Title: N1,N12-Diacetylspermine

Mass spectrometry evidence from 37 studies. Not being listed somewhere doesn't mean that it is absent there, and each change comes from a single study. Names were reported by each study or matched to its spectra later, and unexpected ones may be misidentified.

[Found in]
feces (Homo sapiens): 6 studies
blood plasma (Homo sapiens): 4 studies
cecal contents (Mus musculus): 4 studies
urine (Homo sapiens): 3 studies
feces (Mus musculus): 3 studies
feces (microbial community with Homo sapiens): 3 studies
blood serum (Homo sapiens): 2 studies
cecum (Mus musculus): 2 studies
blood serum (Homo sapiens with Plasmodium falciparum): 1 study
liver (Homo sapiens): 1 study
thyroid (Homo sapiens): 1 study
A549 cells (Homo sapiens): 1 study
A549 cells (Homo sapiens with Rickettsia parkeri): 1 study
clear cell renal cell carcinoma (Homo sapiens): 1 study
kidney (Homo sapiens): 1 study
feces (Mus musculus with Clostridia): 1 study
cecal contents (Mus musculus with Clostridioides difficile): 1 study
cecum (Mus musculus with microbial community): 1 study
colon contents (Mus musculus): 1 study
rumen fluid (Ovis aries): 1 study
cultured cells (Porphyromonas gingivalis): 1 study
colon (Rattus norvegicus): 1 study
gut (microbial community with Mus musculus): 1 study
small intestine contents (microbial community with Mus musculus): 1 study
cecal contents (microbial community with Mus musculus): 1 study
feces (microbial community with Mus musculus): 1 study

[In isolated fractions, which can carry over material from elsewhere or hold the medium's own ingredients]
HT-29 cells, culture medium (Homo sapiens): 1 study
Caco-2 cells, culture medium (Homo sapiens): 1 study

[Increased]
septic shock with gram-negative bloodstream infection vs ICU controls, in blood plasma of adult intensive care unit patients: 3.2x (n=21)
Plasmodium falciparum malaria vs before infection, in serum of children: 1.6x (n=99)
24 h after C. difficile challenge vs before challenge, in cecal content of cefoperazone-treated adult C57BL/6 mice: 2.2x (n=7)
14SM colonization vs germ-free, both on fiber-free diet, in cecal contents of BALB/c mice colonized with a 14-member synthetic human gut microbiota vs cecal contents of germ-free BALB/c mice: 3.1x (n=4)
Clostridia consortium colonization vs germ-free, in feces of germ-free C57BL/6 mice: quantified only in Clostridia (n=4)
Crohn's disease vs non-IBD controls, in human stool samples: 3.5x (n=56)
age 2 months vs birth, in feces of infants and young children: 1.6x (n=40)
age 6 months vs birth, in feces of infants and young children: 2x (n=40)
age 24 months vs birth, in feces of infants and young children: 1.9x (n=40)
Altered Schaedler flora colonization vs germ-free, in feces of adult male C57BL/6 mice: 25x (n=6)
specific pathogen free microbiota vs germ-free, in feces of adult male C57BL/6 mice: 3.9x (n=6)

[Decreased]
everolimus week 4 vs baseline, in serum of patients with advanced renal cell carcinoma: 2.4x (n=58)
streptomycin treatment vs untreated, in cecal contents of adult C57BL/6 mice: 15x (n=4)
DSS colitis (1.5% DSS for 5 days) vs control, in cecal contents of C57BL/6 mice: 1.7x (n=5)
exclusive enteral nutrition diet vs omnivore diet, in stool of healthy adult volunteers: 2.4x (n=10)